# CHLRE_07g338350v5 – Iron-sulfur cluster biosynthesis family, Chlamydomonas reinhardtii

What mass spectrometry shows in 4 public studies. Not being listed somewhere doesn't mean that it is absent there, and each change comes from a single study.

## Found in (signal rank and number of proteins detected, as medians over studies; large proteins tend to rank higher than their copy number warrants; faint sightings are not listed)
• cultured cells  no. 2600 of 7100 (3 studies, 2000 to 2600)

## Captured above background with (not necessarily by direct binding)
• streptavidin pull-downs of biotinylated proteins from Chlamydomonas reinhardtii UVM4 cells; VIPP1-TurboID pull-down vs mCherry-TurboID, both after 2 mM H2O2 for 4 h, with added biotin: 7× (n=3)
• streptavidin pull-downs of biotinylated proteins from Chlamydomonas reinhardtii UVM4 cells; VIPP2-TurboID pull-down vs mCherry-TurboID, both after 2 mM H2O2 for 4 h, with added biotin: 8.8× (n=3)
• streptavidin pull-downs of biotinylated proteins from membrane extracts of Chlamydomonas reinhardtii UVM4 cells; VIPP1-TurboID pull-down vs mCherry-TurboID, both after 2 mM H2O2 for 4 h, in vitro labeled membranes: quantified only in VIPP1 H2O2 (n=3)